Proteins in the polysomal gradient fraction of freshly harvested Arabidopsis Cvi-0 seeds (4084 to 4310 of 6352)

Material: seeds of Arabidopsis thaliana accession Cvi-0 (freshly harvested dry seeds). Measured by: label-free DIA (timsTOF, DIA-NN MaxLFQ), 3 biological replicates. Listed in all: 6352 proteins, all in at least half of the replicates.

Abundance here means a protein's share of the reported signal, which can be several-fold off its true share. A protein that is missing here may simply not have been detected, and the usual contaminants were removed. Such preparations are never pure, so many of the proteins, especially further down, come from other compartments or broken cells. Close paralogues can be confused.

Rank	Gene	Protein id	Protein name	Abundance (ppm)
4084	ISA2	Q8L735	Isoamylase 2, chloroplastic	15
4085	ANT1	Q9SF09	Amino acid transporter ANT1	15
4086	SAE2	Q9SJT1	SUMO-activating enzyme subunit 2	15
4087	BAM1	Q9LIR6	Beta-amylase 1, chloroplastic	15
4088	GPI8	Q8GYI6	Peptidase C13 family	15
4089	MitHPPK/DHPS	Q9SZV3	Folate synthesis bifunctional protein, mitochondrial	15
4090	CYP76C1	O64636	Cytochrome P450 76C1	15
4091	FATA	Q42561	Oleoyl-acyl carrier protein thioesterase 1, chloroplastic	15
4092	PAWH2	Q8RXM5	Tryptophan RNA-binding attenuator protein-like protein	15
4093	PRA1A3	Q8W115	PRA1 family protein A3	15
4094	F24I3.80	Q9M1J8	At3g57000	15
4095	CB5LP	O22704	Cytochrome B5-like protein	15
4096	NTL9	F4JN35	Protein NTM1-like 9	15
4097	PAA1	Q9SZC9	Copper-transporting ATPase PAA1, chloroplastic	15
4098	PLT5	Q8VZ80	Polyol transporter 5	15
4099	UGT84A3	O23401	UDP-glycosyltransferase 84A3	15
4100	BTAF1	B5BT18	TATA-binding protein-associated factor BTAF1	15
4101	WHY2	Q8VYF7	Single-stranded DNA-binding protein WHY2, mitochondrial	15
4102	CABIN1	F4JV59	Calcineurin-binding protein 1	15
4103	RH27	Q9SB89	DEAD-box ATP-dependent RNA helicase 27	15
4104	UBP18	Q67XW5	Ubiquitin carboxyl-terminal hydrolase 18	15
4105	At4g20720	F4JVM4	Dentin sialophosphoprotein-like protein	15
4106	FK	Q9LDR4	Delta(14)-sterol reductase	15
4107	NUP93B	F4J284	Nuclear pore complex protein NUP93B	15
4108	F3H	Q9S818	Naringenin,2-oxoglutarate 3-dioxygenase	15
4109	At1g16080	Q9S9M7	Nuclear protein	15
4110	At1g43190	Q6ICX4	Polypyrimidine tract-binding protein homolog 3	15
4111	ATSYTF	Q93ZM0	AT3g18370/MYF24_8	15
4112	At4g12980	Q9SV71	Cytochrome b561 and DOMON domain-containing protein At4g12980	15
4113	TIC32	A2RVM0	Short-chain dehydrogenase TIC 32, chloroplastic	15
4114	At2g25950	O82808	At2g25950	15
4115	MPA22.2	Q8RWG7	Maltase-glucoamylase, intestinal protein	15
4116	At2g20330	Q9SK69	At2g20330/F11A3.12	15
4117	CURT1D	Q8LDD3	Protein CURVATURE THYLAKOID 1D, chloroplastic	15
4118	F24M12.140	Q9SD36	Altered inheritance of mitochondria protein	15
4119	At1g62610	F4HYU6	NAD(P)-binding Rossmann-fold superfamily protein	15
4120	LIS	O22212	U4/U6 small nuclear ribonucleoprotein PRP4-like protein	15
4121	At2g44710	Q8RWQ1	At2g44720/F16B22.21	15
4122	ERD14	P42763	Dehydrin ERD14	15
4123	At3g15280	Q9LDN8	AT3g15280/K7L4_8	15
4124	At5g14720	Q84WU5	Protein kinase superfamily protein	15
4125	HCF101	Q6STH5	Fe-S cluster assembly factor HCF101, chloroplastic	15
4126	At2g28450	Q8L7S3	Zinc finger CCCH domain-containing protein 24	15
4127	At3g13160	Q9LK57	Small ribosomal subunit protein mS79 (rPPR3b)	14
4128	At4g17270	Q9M0M4	Putative MO25-like protein At4g17270	14
4129	HIPP07	Q9C5D3	Heavy metal-associated isoprenylated plant protein 7	14
4130	At4g18230	Q84R09	UDP-N-acetylglucosamine transferase subunit ALG14	14
4131	At5g53310	Q9ASY2	AT5g53310/K19E1_11	14
4132	CLD1	F4KBJ3	Alpha/beta-Hydrolases superfamily protein	14
4133	DEK1	Q9SMM8	DEK domain-containing chromatin-associated protein 1	14
4134	BRIX1-2	Q9C928	Ribosome biogenesis protein BRX1 homolog 2	14
4135	GATB	Q9FV81	Glutamyl-tRNA(Gln) amidotransferase subunit B, chloroplastic/mitochondrial	14
4136	AP5M	Q8W0Z6	AP-5 complex subunit mu	14
4137	S-ACP-DES3	Q9LF05	Stearoyl-[acyl-carrier-protein] 9-desaturase 3, chloroplastic	14
4138	STKL1	Q8LG05	Transcription factor STKL1	14
4139	DTX37	O80695	Protein DETOXIFICATION 37	14
4140	PERK8	Q9FFW5	Proline-rich receptor-like protein kinase PERK8	14
4141	At3g61520	Q9M316	Pentatricopeptide repeat-containing protein At3g61520, mitochondrial	14
4142	SHBY	A0A1P8BEE1	Vacuolar protein sorting-associated protein, putative (DUF1162)	14
4143	At3g27390	Q8GUM4	Uncharacterized membrane protein At3g27390	14
4144	CBSCBSPB3	Q9LF97	CBS domain-containing protein CBSCBSPB3	14
4145	TKPR2	Q9CA28	Tetraketide alpha-pyrone reductase 2	14
4146	At1g61730	Q9SYA9	Probable transcription factor At1g61730	14
4147	MQD19.19	Q9FG81	Aluminum induced protein with YGL and LRDR motifs	14
4148	At4g27530	Q9T077	At4g27530	14
4149	MRN17.8	Q0WRU5	Eukaryotic aspartyl protease family protein	14
4150	IPK1	Q93YN9	Inositol-pentakisphosphate 2-kinase	14
4151	FLA13	Q9FFH6	Fasciclin-like arabinogalactan protein 13	14
4152	PFD3	P57741	Prefoldin subunit 3	14
4153	FH13	Q9LVN1	Formin-like protein 13	14
4154	SNL2	Q9LFQ3	Paired amphipathic helix protein Sin3-like 2	14
4155	DHDPS1	Q9LZX6	4-hydroxy-tetrahydrodipicolinate synthase 1, chloroplastic	14
4156	OXA1L	Q9SKD3	Mitochondrial inner membrane protein OXA1-like	14
4157	SPT6	A8MS85	Transcription elongation factor SPT6 homolog	14
4158	WDL5	Q94C48	Protein WVD2-like 5	14
4159	PHT4;4	Q8GX78	Ascorbate transporter, chloroplastic	14
4160	MTV1	Q9C5H4	Protein MODIFIED TRANSPORT TO THE VACUOLE 1	14
4161	SRF8	Q6R2J8	Protein STRUBBELIG-RECEPTOR FAMILY 8	14
4162	PVA21	Q9LVU1	Vesicle-associated protein 2-1	14
4163	UGE4	Q9C7W7	UDP-glucose 4-epimerase 4	14
4164	HVA22K	Q6NLY8	HVA22-like protein k	14
4165	At1g19370	Q9LN61	F18O14.9	14
4166	EDA30	F4J2C8	Protein EMBRYO SAC DEVELOPMENT ARREST 30	14
4167	CYS1	Q945Q1	Cysteine proteinase inhibitor 1	14
4168	At3g02730	Q9XFH8	Thioredoxin F1, chloroplastic	14
4169	At4g28260	Q9M0I1	Acyl-UDP-N-acetylglucosamine O-acyltransferase	14
4170	At3g21390	Q8RXZ9	Mitochondrial thiamine diphosphate carrier 1	14
4171	At4g18030	Q94EJ6	Probable methyltransferase PMT14	14
4172	At5g20160	F4K455	Ribosomal protein L7Ae/L30e/S12e/Gadd45 family protein	14
4173	At2g43945	F4IT21	Cysteine sulfinate desulfinase/cysteine desulfurase and related enzymes	14
4174	RABA1F	Q9FJH0	Ras-related protein RABA1f	14
4175	At1g78520	F4IA92	Carbohydrate-binding X8 domain superfamily protein	14
4176	CLS	Q93YW7	Cardiolipin synthase (CMP-forming)	14
4177	MORF9	Q9LPZ1	Multiple organellar RNA editing factor 9, chloroplastic	14
4178	At4g22740	Q940N4	AT4g22740/T12H17_130	14
4179	At3g10130	Q9SR77	Heme-binding-like protein At3g10130, chloroplastic	14
4180	At2g43590	O24658	Endochitinase At2g43590	14
4181	SNL1	Q9SRH9	Paired amphipathic helix protein Sin3-like 1	14
4182	MNS2	Q8H116	Mannosyl-oligosaccharide 1,2-alpha-mannosidase MNS2	14
4183	PPX1	P48529	Serine/threonine-protein phosphatase PP-X isozyme 1	14
4184	At1g77550	Q6IDC7	At1g77550	14
4185	At2g44870	O22164	Expressed protein	14
4186	SCPL27	Q9SFB5	Serine carboxypeptidase-like 27	14
4187	TAF2	Q8LPF0	Transcription initiation factor TFIID subunit 2	14
4188	LSG1-2	Q9SJF1	GTPase LSG1-2	14
4189	SCL30	Q8L3X8	Serine/arginine-rich SC35-like splicing factor SCL30	14
4190	At2g37470	Q9ZUS0	Histone H2B.4	14
4191	EPSIN1	Q8VY07	Clathrin interactor EPSIN 1	14
4192	TRM140A	O64850	S-adenosyl-L-methionine-dependent methyltransferases superfamily protein	14
4193	At3g44150	Q8VZ18	Expp1 protein	14
4194	At1g71250	Q9FVV1	GDSL esterase/lipase At1g71250	14
4195	At4g35335	F4JN00	CMP-sialic acid transporter 4	14
4196	At3g23175	Q8GYI3	HR-like lesion-inducing protein-like protein	14
4197	At1g25520/At1g68650	Q9C6M1	GDT1-like protein 4	14
4198	GPC1	Q9FJB4	Glycerophosphocholine acyltransferase 1	14
4199	MFB16.9	Q9FGP3	SEC12-like protein	14
4200	GLU1	Q9ZNZ7	Ferredoxin-dependent glutamate synthase 1, chloroplastic/mitochondrial	14
4201	At1g55090	Q9C723	Glutamine-dependent NAD(+) synthetase	14
4202	SUN1	Q9FF75	SUN domain-containing protein 1	14
4203	At2g39270	Q84JF7	Probable adenylate kinase 6, chloroplastic	14
4204	XCT	Q8H110	Protein XAP5 CIRCADIAN TIMEKEEPER	14
4205	GEBP	Q9ASZ1	GLABROUS1 enhancer-binding protein	14
4206	MEE4	Q8RWA7	NADH dehydrogenase [ubiquinone] 1 alpha subcomplex subunit 13-A	14
4207	NPF2.10	Q944G5	Protein NRT1/ PTR FAMILY 2.10	14
4208	FAHD1	Q93ZE5	Oxaloacetate tautomerase FAHD1, mitochondrial	14
4209	ACA10	Q9SZR1	Calcium-transporting ATPase 10, plasma membrane-type	14
4210	NPC3	Q9SRQ6	Non-specific phospholipase C3	14
4211	GSTL3	Q9LZ06	Glutathione S-transferase L3	14
4212	CYP71B5	O65784	Cytochrome P450 71B5	14
4213	At4g14100	Q67YC9	Uncharacterized protein At4g14100	14
4214	At4g30220	Q9SUM2	Probable small nuclear ribonucleoprotein F	14
4215	LRX5	Q9SN46	Leucine-rich repeat extensin-like protein 5	14
4216	FIP37	Q9ZSZ8	FKBP12-interacting protein of 37 kDa	14
4217	At5g04070	Q6NLR7	At5g04070	14
4218	At1g21370	F4HXZ8	Transmembrane protein	14
4219	UBC4	P42748	Ubiquitin-conjugating enzyme E2 4	14
4220	PIRL3	Q8W4Q3	Plant intracellular Ras-group-related LRR protein 3	14
4221	At2g40860/At2g40870	Q940A2	Protein kinase and PP2C-like domain-containing protein	14
4222	GPX5	Q9LYB4	Probable glutathione peroxidase 5	14
4223	CCX2	Q9FKP2	Cation/calcium exchanger 2	14
4224	MES14	Q9FVW3	Putative methylesterase 14, chloroplastic	14
4225	TPS27/TPS23	P0DI76	1,8-cineole synthase 1, chloroplastic	14
4226	At2g01220	Q8L845	Nucleotidylyl transferase superfamily protein	14
4227	CRK2	Q9CAL3	Cysteine-rich receptor-like protein kinase 2	14
4228	LFR	Q9LS90	Armadillo repeat-containing protein LFR	14
4229	At3g04180	Q9M8X4	Germin-like protein subfamily 1 member 4	14
4230	ALAAT2	Q9LDV4	Alanine aminotransferase 2, mitochondrial	14
4231	CuAOzeta	Q8L866	Amine oxidase [copper-containing] zeta, peroxisomal	14
4232	At4g16765	A1A6I8	2-oxoglutarate (2OG) and Fe(II)-dependent oxygenase superfamily protein	14
4233	At2g37500	Q9ZUR7	Arginine biosynthesis bifunctional protein ArgJ, chloroplastic	14
4234	At3g10030	Q94JR1	UMP kinase	14
4235	EMB2785	F4IPW5	Elongation factor family protein	14
4236	F23O10.17	Q9LDI9	At1g69250	13
4237	WNK6	Q8S8Y8	Probable serine/threonine-protein kinase WNK6	13
4238	REIL1	Q8H1G5	Cytoplasmic 60S subunit biogenesis factor REI1 homolog 1	13
4239	RABA2C	Q96283	Ras-related protein RABA2c	13
4240	At5g47540	Q9FGK3	Putative MO25-like protein At5g47540	13
4241	At2g28430	Q9SKM7	At2g28430/T1B3.5	13
4242	GAUT8	Q9LSG3	Galacturonosyltransferase 8	13
4243	At5g24460	Q9FGE4	RING-H2 zinc finger protein	13
4244	KELP	O65155	RNA polymerase II transcriptional coactivator KELP	13
4245	CYP706A4	Q9STI1	Cytochrome P450, family 706, subfamily A, polypeptide 4	13
4246	TBL13	Q9ZQR5	Protein trichome birefringence-like 13	13
4247	At3g13845	Q8GW60	At3g13845	13
4248	AEE21	Q9SFW5	Probable acyl-activating enzyme 21	13
4249	At3g01790	Q7XA68	At1g01640	13
4250	CTF2B	O82384	FAD/NAD(P)-binding oxidoreductase family protein	13
4251	At4g32930	F4JVV4	Uncharacterized protein	13
4252	At3g14075	Q94AB1	AT3g14070/MAG2_2	13
4253	T10D17_70	Q9LXM0	Peptidyl-prolyl cis-trans isomerase G	13
4254	SAE1A	Q8VY78	SUMO-activating enzyme subunit 1A	13
4255	PAP27	Q5MAU8	Probable inactive purple acid phosphatase 27	13
4256	TRAPPC2	F4HTY0	SNARE-like superfamily protein	13
4257	At2g45320	F4IW50	Polyphosphatidylinositol phosphatase	13
4258	At1g08530	Q0WNC2	Chitinase-like protein	13
4259	SMG7	A9QM73	Nonsense-mediated mRNA decay factor SMG7	13
4260	SKI3	F4I3Z5	Tetratricopeptide repeat protein SKI3	13
4261	MES16	O23512	pFDCC methylesterase MES16	13
4262	DXR	Q9XFS9	1-deoxy-D-xylulose 5-phosphate reductoisomerase, chloroplastic	13
4263	GC2	B0F9L7	Golgin candidate 2	13
4264	MQL5.19	Q9LVS6	Alpha/beta-Hydrolases superfamily protein	13
4265	At1g07830	Q94JQ7	Large ribosomal subunit protein uL29m	13
4266	PTAC14	Q84JF5	Protein PLASTID TRANSCRIPTIONALLY ACTIVE 14	13
4267	VAMP724	O23429	Vesicle-associated membrane protein 724	13
4268	ABCB2	Q8LPK2	ABC transporter B family member 2	13
4269	AAO3	Q7G9P4	Abscisic-aldehyde oxidase	13
4270	ENP1	Q8RWS4	Bystin	13
4271	ACA7/ACA2	O64806	Putative calcium-transporting ATPase 7, plasma membrane-type	13
4272	DSP4	Q9FEB5	Phosphoglucan phosphatase DSP4, chloroplastic	13
4273	At3g45770	Q8LCU7	Enoyl-[acyl-carrier-protein] reductase, mitochondrial	13
4274	SCC2	A5HEI1	Sister chromatid cohesion protein SCC2	13
4275	At3g51270	F4J3A9	Serine/threonine-protein kinase RIO2	13
4276	FSD3	Q9FMX0	Superoxide dismutase [Fe] 3, chloroplastic	13
4277	ASG2	Q94BQ3	Protein ALTERED SEED GERMINATION 2	13
4278	dVPE	Q9LJX8	Vacuolar-processing enzyme delta-isozyme	13
4279	At1g29320	A0A1P8AW47	Transducin/WD40 repeat-like superfamily protein	13
4280	GER2	Q9LMU0	Putative GDP-L-fucose synthase 2	13
4281	TSB2	P25269	Tryptophan synthase beta chain 2, chloroplastic	13
4282	PTAC17	Q9M8L6	At1g80480	13
4283	MZN1.9	Q8W1E5	AT5g58640/mzn1_90	13
4284	IAR1	Q9M647	IAA-alanine resistance protein 1	13
4285	At5g21105	F4K6Z5	L-ascorbate oxidase	13
4286	APC2	Q8H1U5	Anaphase-promoting complex subunit 2	13
4287	ATG101	F4K265	Autophagy-related protein 101	13
4288	HISN6A/HISN6B	B9DHD3	Histidinol-phosphate aminotransferase 1, chloroplastic	13
4289	CBSCBSPB2	Q9SJQ5	CBS domain-containing protein CBSCBSPB2	13
4290	CPN10	P34893	10 kDa chaperonin, mitochondrial	13
4291	At5g19680	Q84WJ9	Protein phosphatase 1 regulatory inhibitor subunit PPP1R7 homolog	13
4292	F18B3.70	Q9SVL9	Esterase/lipase/thioesterase family protein	13
4293	EXPA13	Q9M9P0	Expansin-A13	13
4294	At2g34357	F4IHU8	ARM repeat superfamily protein	13
4295	At1g51540	Q84VX7	At1g51540	13
4296	At1g75420	Q7Y217	Glycosyltransferase	13
4297	SHH2	Q8RWJ7	Protein SAWADEE HOMEODOMAIN HOMOLOG 2	13
4298	B'ZETA	Q9LVE2	Serine/threonine protein phosphatase 2A 59 kDa regulatory subunit B' zeta isoform	13
4299	At1g08700	O64668	Presenilin-like protein At1g08700	13
4300	PDC1	O82647	Pyruvate decarboxylase 1	13
4301	At4g38890	Q9T0J6	tRNA-dihydrouridine(47) synthase [NAD(P)(+)]-like	13
4302	FAE1	Q38860	3-ketoacyl-CoA synthase 18	13
4303	MRS2-10	Q9SAH0	Magnesium transporter MRS2-10	13
4304	ABCG7	Q9ZU35	ABC transporter G family member 7	13
4305	At3g59020	F4J738	Importin beta-like SAD2 homolog	13
4306	OTU2	Q9LPT6	OVARIAN TUMOR DOMAIN-containing deubiquitinating enzyme 2	13
4307	PSD3	A4GNA8	Phosphatidylserine decarboxylase proenzyme 3	13
4308	HDA15	Q8GXJ1	Histone deacetylase 15	13
4309	BON2	Q5S1W2	Protein BONZAI 2	13
4310	ISPH	Q94B35	4-hydroxy-3-methylbut-2-enyl diphosphate reductase, chloroplastic	13